# Ozone versus air: negative-ion serum metabolites in male C57BL/6J mice on plain water

Male C57BL/6J mice drinking ordinary water breathed 2 ppm ozone or filtered air for three hours, and serum was collected 24 hours afterwards. Ozone is an oxidant air pollutant that damages the airway epithelium and triggers airway hyperresponsiveness. Serum metabolites were measured by liquid chromatography with negative-mode electrospray mass spectrometry.

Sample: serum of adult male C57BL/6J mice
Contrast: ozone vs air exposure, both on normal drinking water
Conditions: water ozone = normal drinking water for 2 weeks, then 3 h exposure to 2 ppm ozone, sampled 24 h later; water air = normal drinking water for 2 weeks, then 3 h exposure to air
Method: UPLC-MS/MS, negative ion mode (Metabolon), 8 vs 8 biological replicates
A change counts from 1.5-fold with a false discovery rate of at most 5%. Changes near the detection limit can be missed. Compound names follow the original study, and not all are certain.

Of 234 compounds compared, 17 were higher and 34 lower in “water ozone” than in “water air”.

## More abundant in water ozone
p-Cresol glucuronide (tentative)  13x
p-Cresol sulfate  13x
3-Phenylpropanoic acid  3.4x
Hexanoylglycine  3.3x
S-Adenosylhomocysteine  2.8x
3-Hydroxytetradecanoic acid  2.6x
N-Octanoylglycine  2.5x
Oleoyl ethanolamide  2.4x
7alpha-Hydroxy-3-oxo-4-cholestenoic acid  2.3x
4-Allylphenol sulfate  2.1x
Benzoic acid  1.9x
FA 14:1  1.9x
1-Methylhistidine  1.8x
S-Sulfocysteine  1.7x
3-Hydroxyoctanoic acid  1.6x
MG 20:4  1.6x
FA 11:1  1.5x

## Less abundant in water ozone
3-(3-Hydroxyphenyl)propionic acid  26x
3-(3-Sulfooxyphenyl)propanoic acid  9.7x
2-(4-Hydroxyphenyl)propionic acid  6.9x
Cholic acid  6.4x
O-Methylcatechol sulfate  6x
Indoleacrylic acid  5.8x
Ursodeoxycholic acid  5.5x
Gentisic acid  4.4x
LPI 18:2 (tentative)  4.1x
LPI 18:1 (tentative)  3.9x
Catechol sulfate  3.8x
Equol glucuronide  3.7x
2-Aminophenol sulfate  3.7x
LPI 16:0 (tentative)  3.2x
3-(4-Hydroxyphenyl)propionic acid  3x
LPE 18:2 (tentative)  2.8x
FA 20:0  2.4x
Equol sulfate  2.3x
FA 22:2  2.2x
LPE 18:1  2.2x
MG 18:3  2.1x
FA 22:1  2.1x
LPE 20:4 (tentative)  2.1x
MG 18:1  2x
Pyrraline  2x
Indoxyl sulfate  1.9x
LPI 18:0  1.8x
LPE 16:0  1.7x
LPI 20:4 (tentative)  1.7x
N-Acetylmethionine  1.6x
Nonadecanoic acid  1.6x
N2,N5-Diacetylornithine  1.6x
4-Hydroxyphenylacetic acid  1.6x
Thyroxine  1.5x

p-Cresol sulfate and p-cresol glucuronide, both derived from bacterial fermentation of tyrosine, increase strongly after ozone. Polyphenol metabolites made by gut bacteria, such as 3-(3-hydroxyphenyl)propionic acid and equol conjugates, fall along with cholic acid and several lysophosphatidylinositols and lysophosphatidylethanolamines. Ozone exposure is known to reduce feeding in rodents, which may contribute to shifts in diet- and microbe-derived compounds.